Rattus norvegicus Cpne4 – Copine-4 [F1M0Z3]

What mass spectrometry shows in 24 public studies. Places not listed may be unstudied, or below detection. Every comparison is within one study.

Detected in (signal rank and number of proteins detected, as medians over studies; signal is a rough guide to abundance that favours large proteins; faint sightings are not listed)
* spinal cord [no. 1200 of 6700 (2 studies, 1000 to 1300)]
* hippocampus [no. 1200 of 4600 (8 studies, middle half 850 to 1800)]
* medial amygdala [no. 1300 of 4500 (1 study)]
* frontal cortex [no. 2000 of 5800 (2 studies, 1700 to 2400)]
* cortical neurons [no. 1700 of 3300 (2 studies, 920 to 2500)]
* neocortex [no. 1900 of 3300 (1 study)]
* medial prefrontal cortex [no. 2300 of 4500 (1 study)]
* nucleus accumbens [no. 2700 of 5900 (2 studies, 2500 to 2800)]
* brain [no. 3000 of 5700 (2 studies, 2300 to 3700)]
* cerebral cortex [no. 2700 of 3900 (1 study)]

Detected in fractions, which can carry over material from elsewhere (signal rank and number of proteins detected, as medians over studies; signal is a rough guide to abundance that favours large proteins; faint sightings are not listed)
* brain, synaptic vesicles [no. 270 of 2300 (2 studies)]
* hippocampus, synaptosomes [no. 460 of 2100 (1 study)]
* hippocampus, synaptoneurosomes [no. 630 of 3800 (1 study)]
* frontal cortex, synaptosomes [no. 1900 of 6700 (1 study)]

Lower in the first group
* NHE6 knockout vs wild type [hippocampus of 8.5-month-old male rats]: 1.5× (n=7)

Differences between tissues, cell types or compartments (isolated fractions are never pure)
* synaptic vesicle fraction vs synaptosome fraction [Rattus norvegicus brain]: 5.4× higher (n=3)